# Xenopus laevis bcl7a – B-cell CLL/lymphoma 7 protein family member A

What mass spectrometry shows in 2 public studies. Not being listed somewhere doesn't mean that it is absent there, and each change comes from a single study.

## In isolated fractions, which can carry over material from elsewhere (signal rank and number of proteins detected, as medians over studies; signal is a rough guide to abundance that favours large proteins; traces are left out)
• egg extract, chromatin — #210 of 1100 (2 studies, 140 to 270)

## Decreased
• UV-C irradiated DNA vs untreated DNA, in sperm chromatin re-isolated from Xenopus laevis egg extract: 1.9-fold (n=4)

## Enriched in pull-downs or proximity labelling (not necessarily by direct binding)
• SCAI-N antibody pull-down vs control IgG, in antibody pull-downs from Xenopus laevis egg extract: 7.7-fold (n=4)